**Polar metabolites in raw iceberg lettuce (Lactuca sativa) by HILIC LC-MS, negative mode**

Iceberg lettuce leaves bought at grocery stores were rinsed, chopped, freeze-dried and powdered, then profiled for polar metabolites. Negative-mode HILIC picks up organic acids, sugars and sugar phosphates, and each compound's ionization affects where it ranks.

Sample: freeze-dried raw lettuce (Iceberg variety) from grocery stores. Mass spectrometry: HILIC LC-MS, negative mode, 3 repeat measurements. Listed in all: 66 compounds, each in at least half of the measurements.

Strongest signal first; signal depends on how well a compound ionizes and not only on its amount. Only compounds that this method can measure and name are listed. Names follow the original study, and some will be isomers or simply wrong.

| rank | compound |
| --- | --- |
| 1 | Malic acid |
| 2 | Glucose |
| 3 | Fructose |
| 4 | Tartaric acid |
| 5 | Sedoheptulose |
| 6 | Sucrose |
| 7 | Glyceric acid |
| 8 | Quinic acid |
| 9 | Threonic acid |
| 10 | Pentonic acid (tentative) |
| 11 | Succinic acid |
| 12 | Malonic acid |
| 13 | Citramalic acid |
| 14 | chiro-Inositol |
| 15 | Erythronic acid (tentative) |
| 16 | myo-Inositol |
| 17 | Ribonic acid |
| 18 | 3-Hydroxy-3-methylglutaric acid |
| 19 | Arabonic acid or Xylonic acid |
| 20 | 2-Oxoglutaric acid |
| 21 | Galactonic acid |
| 22 | Gulonic acid (tentative) |
| 23 | Gluconic acid |
| 24 | Allantoic acid |
| 25 | Glycerophosphoglycerol |
| 26 | Xylose |
| 27 | Shikimic acid |
| 28 | Fumaric acid |
| 29 | Glucose 6-phosphate |
| 30 | 2R,3R-Dihydroxybutyric acid |
| 31 | Glucosamine 6-phosphate |
| 32 | 2,3-Dihydroxy-2-methylbutyric acid |
| 33 | 3-Deoxy-D-manno-octulosonic acid |
| 34 | 2,4-Dihydroxybutyric acid |
| 35 | Glycerophosphoinositol (tentative) |
| 36 | Ribitol |
| 37 | Methylsuccinic acid |
| 38 | Glucoheptose |
| 39 | Tartronic acid |
| 40 | UDP-glucose |
| 41 | Ribose |
| 42 | UMP |
| 43 | 2,6-Dihydroxybenzoic acid |
| 44 | Erythritol |
| 45 | SQDG 18:3_16:0 |
| 46 | Arabitol or Xylitol |
| 47 | UDP-galactose |
| 48 | Salicylic acid |
| 49 | Galactose 1-phosphate |
| 50 | Galactinol |
| 51 | Dehydroascorbic acid |
| 52 | 3-Dehydroshikimic acid |
| 53 | Ribulose or Xylulose |
| 54 | Glucuronic acid |
| 55 | Orotic acid |
| 56 | N-Acetylglucosamine 6-phosphate |
| 57 | 3-Methylglutaric acid or 2-Methylglutaric acid |
| 58 | 3-Methyl-2-oxobutanoic acid |
| 59 | 4-Hydroxybutyric acid |
| 60 | Inositol 1-phosphate |
| 61 | 3-Hydroxyisobutyric acid |
| 62 | 3-Hydroxysuberic acid |
| 63 | UDP-N-acetylglucosamine or UDP-N-acetylgalactosamine |
| 64 | 3-Methylglutaconic acid |
| 65 | Phosphoenolpyruvic acid |
| 66 | Dihydroorotic acid |

Glucose and fructose are the main sugars detected, with little sucrose. Tartaric acid ranks fairly high. Lettuce contains chicoric acid, which has a tartaric acid part, so free tartaric acid is plausible. A sulfolipid (SQDG), a component of chloroplast membranes, also appears.